Helicobacter pylori folC (FOLYLPOLYGLUTAMATE SYNTHASE)

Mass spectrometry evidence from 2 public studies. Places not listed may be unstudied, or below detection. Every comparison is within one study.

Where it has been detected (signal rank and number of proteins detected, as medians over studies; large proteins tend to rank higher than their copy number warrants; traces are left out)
cultured cells [no. 1300 of 2800 (1 study)]

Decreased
trypsin shaving vs no trypsin, 10 min, unfixed cells [shaving supernatant of live Helicobacter pylori strain J99 cells]: 2× (n=4)
trypsin shaving vs no trypsin, 20 min, unfixed cells [shaving supernatant of live Helicobacter pylori strain J99 cells]: 1.7× (n=4)
trypsin shaving vs no trypsin, 30 min, PFA-fixed cells [shaving supernatant of live Helicobacter pylori strain J99 cells]: 1.7× (n=4)